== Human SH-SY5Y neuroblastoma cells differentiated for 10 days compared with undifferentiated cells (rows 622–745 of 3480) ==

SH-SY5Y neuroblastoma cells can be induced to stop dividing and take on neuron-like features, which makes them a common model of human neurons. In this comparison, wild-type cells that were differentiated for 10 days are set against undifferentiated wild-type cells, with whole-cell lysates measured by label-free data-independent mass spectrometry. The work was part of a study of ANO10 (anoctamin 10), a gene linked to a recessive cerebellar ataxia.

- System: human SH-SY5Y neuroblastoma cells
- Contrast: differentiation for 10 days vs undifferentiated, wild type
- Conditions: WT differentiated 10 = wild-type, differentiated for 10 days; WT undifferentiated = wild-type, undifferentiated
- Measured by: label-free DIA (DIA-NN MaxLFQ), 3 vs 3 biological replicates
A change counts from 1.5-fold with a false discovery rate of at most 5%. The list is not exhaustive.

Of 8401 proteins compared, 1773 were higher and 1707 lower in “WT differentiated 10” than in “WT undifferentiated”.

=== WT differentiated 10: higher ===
- MAPK10 Mitogen-activated protein kinase 10: 3.2x, 3/3 agree
- TMEM177 Transmembrane protein 177: 3.2x, 3/3 agree
- SESN3 Sestrin-3: 3.2x, 3/3 agree
- CYB5R1 NADH-cytochrome b5 reductase 1: 3.2x, 3/3 agree
- MYPN Myopalladin: 3.2x, 3/3 agree
- IFITM3 Interferon-induced transmembrane protein 3: 3.2x, 3/3 agree
- SLC27A2 Long-chain fatty acid transport protein 2: 3.2x, 3/3 agree
- MAGEB2 Melanoma-associated antigen B2: 3.2x, 3/3 agree
- IFI35 Interferon-induced 35 kDa protein: 3.2x, 3/3 agree
- TIMM9 Mitochondrial import inner membrane translocase subunit Tim9: 3.2x, 3/3 agree
- GALC Galactocerebrosidase: 3.2x, 3/3 agree
- FMC1 Protein FMC1 homolog: 3.1x, 3/3 agree
- TIMMDC1 Complex I assembly factor TIMMDC1, mitochondrial: 3.1x, 3/3 agree
- SMPD1 Sphingomyelin phosphodiesterase: 3.1x, 3/3 agree
- ATPAF2 ATP synthase mitochondrial F1 complex assembly factor 2: 3.1x, 3/3 agree
- PSMB8 Proteasome subunit beta type-8: 3.1x, 3/3 agree
- TM7SF2 Delta(14)-sterol reductase TM7SF2: 3.1x, 3/3 agree
- TMEM120B Transmembrane protein 120B: 3.1x, 3/3 agree
- ATP9A Probable phospholipid-transporting ATPase IIA: 3.1x, 3/3 agree
- DMAC2L ATP synthase subunit s, mitochondrial: 3.1x, 3/3 agree
- PSMB10 Proteasome subunit beta type-10: 3.1x, 3/3 agree
- ABCB1 ATP-dependent translocase ABCB1: 3.1x, 3/3 agree
- PLXNB1 Plexin-B1: 3.1x, 3/3 agree
- MMAA Methylmalonic aciduria type A protein, mitochondrial: 3.1x, 3/3 agree
- HMGN4 High mobility group nucleosome-binding domain-containing protein 4: 3.1x, 3/3 agree
- EMB Embigin: 3.1x, 3/3 agree
- SLC25A42 Mitochondrial coenzyme A transporter SLC25A42: 3x, 3/3 agree
- TRAM1 Translocating chain-associated membrane protein 1: 3x, 3/3 agree
- ADCK5 Uncharacterized aarF domain-containing protein kinase 5: 3x, 3/3 agree
- HMGN5 High mobility group nucleosome-binding domain-containing protein 5: 3x, 3/3 agree
- MAP7 Ensconsin: 3x, 3/3 agree
- HDHD3 Haloacid dehalogenase-like hydrolase domain-containing protein 3: 3x, 3/3 agree
- TNS3 Tensin-3: 3x, 3/3 agree
- DHRS7 Dehydrogenase/reductase SDR family member 7: 3x, 3/3 agree
- HIBADH 3-hydroxyisobutyrate dehydrogenase, mitochondrial: 3x, 3/3 agree
- TRIAP1 TP53-regulated inhibitor of apoptosis 1: 3x, 3/3 agree
- NPC1 NPC intracellular cholesterol transporter 1: 3x, 3/3 agree
- NLRX1 NLR family member X1: 3x, 3/3 agree
- AK5 Adenylate kinase isoenzyme 5: 3x, 3/3 agree
- NMI N-myc-interactor: 3x, 3/3 agree
- FAM241A Uncharacterized protein FAM241A: 3x, 3/3 agree
- FBXL20 F-box/LRR-repeat protein 20: 3x, 3/3 agree
- SERPINB1 Leukocyte elastase inhibitor: 3x, 3/3 agree
- AK3 GTP:AMP phosphotransferase AK3, mitochondrial: 3x, 3/3 agree
- FAM185A Protein FAM185A: 2.9x, 3/3 agree
- DCBLD2 Discoidin, CUB and LCCL domain-containing protein 2: 2.9x, 3/3 agree
- SESN2 Sestrin-2: 2.9x, 3/3 agree
- MAGI2 Membrane-associated guanylate kinase, WW and PDZ domain-containing protein 2: 2.9x, 3/3 agree
- SMIM12 Small integral membrane protein 12: 2.9x, 3/3 agree
- PNPLA4 Patatin-like phospholipase domain-containing protein 4: 2.9x, 3/3 agree
- SEMA3A Semaphorin-3A: 2.9x, 3/3 agree
- TOMM40L Mitochondrial import receptor subunit TOM40B: 2.9x, 3/3 agree
- SLC38A7 Sodium-coupled neutral amino acid transporter 7: 2.9x, 3/3 agree
- ALDH3A2 Aldehyde dehydrogenase family 3 member A2: 2.9x, 3/3 agree
- KCNAB2 Voltage-gated potassium channel subunit beta-2: 2.9x, 3/3 agree
- NDUFAF4 NADH dehydrogenase [ubiquinone] 1 alpha subcomplex assembly factor 4: 2.9x, 3/3 agree
- OCIAD2 OCIA domain-containing protein 2: 2.9x, 3/3 agree
- SH3BGRL2 SH3 domain-binding glutamic acid-rich-like protein 2: 2.9x, 3/3 agree
- APOOL MICOS complex subunit MIC27: 2.9x, 3/3 agree
- ERAP2 Endoplasmic reticulum aminopeptidase 2: 2.9x, 3/3 agree
- TMEM9B Transmembrane protein 9B: 2.9x, 3/3 agree
- SQOR Sulfide:quinone oxidoreductase, mitochondrial: 2.9x, 3/3 agree

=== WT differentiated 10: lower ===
- HDAC5 Histone deacetylase 5: 3.7x, 3/3 agree
- GPX4 Phospholipid hydroperoxide glutathione peroxidase GPX4: 3.7x, 3/3 agree
- TOP3A DNA topoisomerase 3-alpha: 3.6x, 3/3 agree
- EMILIN1 EMILIN-1: 3.6x, 3/3 agree
- DES Desmin: 3.6x, 3/3 agree
- S100A13 Protein S100-A13: 3.6x, 3/3 agree
- ZBED1 E3 SUMO-protein ligase ZBED1: 3.6x, 3/3 agree
- DAB2IP Disabled homolog 2-interacting protein: 3.6x, 3/3 agree
- RB1 Retinoblastoma-associated protein: 3.6x, 3/3 agree
- PRRX1 Paired mesoderm homeobox protein 1: 3.6x, 3/3 agree
- ITK Tyrosine-protein kinase ITK/TSK: 3.6x, 3/3 agree
- EML1 Echinoderm microtubule-associated protein-like 1: 3.6x, 3/3 agree
- CXXC5 CXXC-type zinc finger protein 5: 3.6x, 2/2 agree
- VRK1 Serine/threonine-protein kinase VRK1: 3.6x, 3/3 agree
- DCAF15 DDB1- and CUL4-associated factor 15: 3.6x, 3/3 agree
- AAMDC Mth938 domain-containing protein: 3.6x, 3/3 agree
- UBR7 Putative E3 ubiquitin-protein ligase UBR7: 3.5x, 3/3 agree
- CDK2 Cyclin-dependent kinase 2: 3.5x, 3/3 agree
- HMGB2 High mobility group protein B2: 3.5x, 3/3 agree
- EHD2 EH domain-containing protein 2: 3.5x, 3/3 agree
- FEN1 Flap endonuclease 1: 3.5x, 3/3 agree
- JUN Transcription factor Jun: 3.5x, 3/3 agree
- AFF3 AF4/FMR2 family member 3: 3.5x, 3/3 agree
- MIS12 Protein MIS12 homolog: 3.5x, 3/3 agree
- JADE1 Protein Jade-1: 3.5x, 3/3 agree
- PTX3 Pentraxin-related protein PTX3: 3.5x, 3/3 agree
- PHLDA2 Pleckstrin homology-like domain family A member 2: 3.5x, 3/3 agree
- TNFRSF12A Tumor necrosis factor receptor superfamily member 12A: 3.4x, 3/3 agree
- TNFAIP8L1 Tumor necrosis factor alpha-induced protein 8-like protein 1: 3.4x, 3/3 agree
- LIN54 Protein lin-54 homolog: 3.4x, 3/3 agree
- MSH6 DNA mismatch repair protein Msh6: 3.4x, 3/3 agree
- CENPB Major centromere autoantigen B: 3.4x, 3/3 agree
- KEAP1 Kelch-like ECH-associated protein 1: 3.4x, 3/3 agree
- MCMBP Mini-chromosome maintenance complex-binding protein: 3.4x, 3/3 agree
- H1-5 Histone H1.5: 3.4x, 3/3 agree
- CTDSPL2 CTD small phosphatase-like protein 2: 3.3x, 3/3 agree
- PLXNA2 Plexin-A2: 3.3x, 3/3 agree
- TGFB1I1 Transforming growth factor beta-1-induced transcript 1 protein: 3.3x, 3/3 agree
- RAPGEF5 Rap guanine nucleotide exchange factor 5: 3.3x, 3/3 agree
- PRXL2C Peroxiredoxin-like 2C: 3.3x, 3/3 agree
- CAMK1D Calcium/calmodulin-dependent protein kinase type 1D: 3.3x, 3/3 agree
- POLD3 DNA polymerase delta subunit 3: 3.3x, 3/3 agree
- NDN Necdin: 3.3x, 3/3 agree
- TEX30 Testis-expressed protein 30: 3.3x, 3/3 agree
- KLHL29 Kelch-like protein 29: 3.3x, 3/3 agree
- DCK Deoxycytidine kinase: 3.3x, 3/3 agree
- UIMC1 BRCA1-A complex subunit RAP80: 3.2x, 3/3 agree
- PRR3 Proline-rich protein 3: 3.2x, 2/2 agree
- MAP1LC3A Microtubule-associated protein 1 light chain 3 alpha: 3.2x, 3/3 agree
- ZEB2 Zinc finger E-box-binding homeobox 2: 3.2x, 3/3 agree
- UBASH3A Ubiquitin-associated and SH3 domain-containing protein A: 3.2x, 3/3 agree
- NPAT Protein NPAT: 3.2x, 3/3 agree
- LUM Lumican: 3.2x, 3/3 agree
- CSDC2 Cold shock domain-containing protein C2: 3.2x, 2/2 agree
- BEND3 BEN domain-containing protein 3: 3.2x, 3/3 agree
- LOX Protein-lysine 6-oxidase: 3.2x, 3/3 agree
- CEP76 Centrosomal protein of 76 kDa: 3.2x, 3/3 agree
- INO80B INO80 complex subunit B: 3.1x, 3/3 agree
- EZH2 Histone-lysine N-methyltransferase EZH2: 3.1x, 3/3 agree
- AFAP1 Actin filament-associated protein 1: 3.1x, 3/3 agree
- CEP131 Centrosomal protein of 131 kDa: 3.1x, 3/3 agree
- PDGFRB Platelet-derived growth factor receptor beta: 3.1x, 3/3 agree